E3 ubiquitin-protein ligase NEDD4 (Nedd4) in Rattus norvegicus [Q62940]

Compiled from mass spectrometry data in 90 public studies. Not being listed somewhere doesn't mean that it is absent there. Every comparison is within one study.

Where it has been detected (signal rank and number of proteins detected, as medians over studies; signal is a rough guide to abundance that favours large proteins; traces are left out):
RCS cells | no. 200 of 3400 (1 study)
biotube graft | no. 160 of 1600 (1 study)
primitive heart tube | no. 390 of 7100 (1 study)
cardiac fibroblasts | no. 260 of 2800 (1 study)
PC12 cells | no. 300 of 3600 (3 studies, 88 to 350)
cultured neuronal cells | no. 450 of 6300 (1 study)
heart primordium | no. 490 of 7200 (1 study)
Sertoli cells | no. 380 of 4400 (1 study)
astrocytes | no. 280 of 2200 (2 studies, 260 to 290)
C6 cells | no. 230 of 1100 (2 studies, 130 to 340)
lung | no. 660 of 5100 (3 studies, 540 to 1100)
bone marrow mesenchymal stromal cells | no. 800 of 7300 (1 study)
cortical neurons | no. 550 of 3300 (2 studies, 510 to 600)
INS-1 832/13 cells | no. 560 of 3200 (1 study)
lateral septum | no. 630 of 3800 (1 study)
skin | no. 310 of 780 (1 study)
cardiomyocytes | no. 690 of 3500 (4 studies, 320 to 1300)
heart ventricle | no. 550 of 2100 (1 study)
ovary | no. 610 of 2400 (1 study)
spleen | no. 650 of 2600 (1 study)
neurointermediate lobe of pituitary | no. 1100 of 7400 (2 studies, 1000 to 1100)
thymus | no. 860 of 3800 (1 study)
right atrium | no. 1000 of 5700 (1 study)
INS-1 cells | no. 990 of 5000 (1 study)
R28 cells | no. 940 of 4200 (1 study)
left atrium | no. 1100 of 5600 (1 study)
colon | no. 630 of 1800 (1 study)
glomerulus | no. 1200 of 6200 (1 study)
right ventricle | no. 1200 of 5300 (1 study)
prostate | no. 1000 of 3900 (1 study)
trigeminal ganglion | no. 1100 of 4800 (1 study)
left ventricle | no. 1200 of 5400 (1 study)
heart | no. 1100 of 4100 (10 studies, middle half 840 to 1400)
oligodendrocyte precursor cells | no. 1000 of 3400 (1 study)
skeletal muscle | no. 940 of 2600 (2 studies, 630 to 1300)
medial prefrontal cortex | no. 1300 of 4500 (1 study)
heart left ventricle | no. 1100 of 3300 (4 studies, 920 to 1500)
kidney | no. 1400 of 5100 (5 studies, 990 to 2100)
frontal cortex | no. 1600 of 5800 (2 studies, 1200 to 1900)
atrial cardiomyocytes | no. 1500 of 4400 (1 study)
submandibular gland | no. 1600 of 4700 (1 study)
INS-1E cells | no. 1900 of 6300 (2 studies, 1700 to 2100)
medial amygdala | no. 1600 of 4500 (1 study)
kidney tubules | no. 1900 of 5900 (1 study)
hippocampus | no. 1700 of 4800 (7 studies, 890 to 2600)
neocortex | no. 1400 of 3300 (1 study)
liver | no. 1500 of 3400 (11 studies, middle half 1100 to 1700)
nucleus accumbens | no. 2000 of 5900 (2 studies, 1300 to 2600)
brain | no. 1500 of 3200 (7 studies, 340 to 2300)
cerebral cortex | no. 1700 of 3900 (1 study)
testis | no. 1500 of 2900 (3 studies, 1100 to 2300)
primary hepatocytes | no. 1500 of 2200 (1 study)
spinal cord | no. 2700 of 6200 (3 studies, 1800 to 2800)
spermatids | no. 2300 of 4200 (1 study)
cerebellum molecular layer | no. 2600 of 5100 (1 study)
spermatocytes | no. 2400 of 4300 (1 study)
cerebellar white matter | no. 3200 of 4900 (1 study)

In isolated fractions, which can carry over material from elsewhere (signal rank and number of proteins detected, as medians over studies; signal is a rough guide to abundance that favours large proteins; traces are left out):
L6 myoblasts, membranes | no. 380 of 6200 (1 study)
cultured neurons, membranes | no. 290 of 2300 (1 study)
PC12 cells, culture medium | no. 270 of 1900 (1 study)
INS-1E cells, cytoplasm | no. 1100 of 6800 (1 study)
frontal cortex, synaptosomes | no. 1700 of 6700 (1 study)

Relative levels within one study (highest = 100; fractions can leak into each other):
lung 100, skeletal muscle 80, kidney 57, testis 40
tumor cell spheroids 100, microvascular fragment spheroids 57, angiotumoroids 40
fractions of INS-1E cells: cytoplasm 100, whole 35, nucleus 5, membranes 3

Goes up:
neonatal rat ventricular myocytes in culture; Tbx18 transduction vs GFP transduction: 1.5-fold (n=5)

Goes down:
angiotumoroids of primary rat breast tumor cells co-cultured with adipose-derived microvascular fragments in low-attachment culture vs spheroids of primary rat breast tumor cells grown in low-attachment culture; angiotumoroid (tumor cells plus microvascular fragments) vs tumor cell spheroid: 2.4-fold (n=4)
rat INS-1E insulinoma cells; thapsigargin 200 nM (16 h) vs untreated: 1.8-fold (n=2)
rat INS-1E insulinoma cells; thapsigargin 200 nM (24 h) vs untreated: 1.8-fold (n=2)

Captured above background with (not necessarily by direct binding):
anti-AKAP2 immunoprecipitations from primary rat cardiac fibroblasts; AKAP2 immunoprecipitation vs control IgG: 12-fold (n=3)

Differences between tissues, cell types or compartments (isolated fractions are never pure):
Rattus norvegicus INS-1E cells; cytoplasm vs total lysate: 2.1-fold higher (n=3)
Rattus norvegicus INS-1E cells; membrane fraction vs total lysate: 15-fold lower (n=3)
Rattus norvegicus INS-1E cells; nucleus vs total lysate: 6.8-fold lower (n=3)
Rattus norvegicus; lung vs kidney: 1.7-fold higher (n=4)
Rattus norvegicus; leg muscle vs kidney: 1.5-fold higher (n=4)
Rattus norvegicus; testis vs liver, both fresh frozen: 1.5-fold higher (n=4)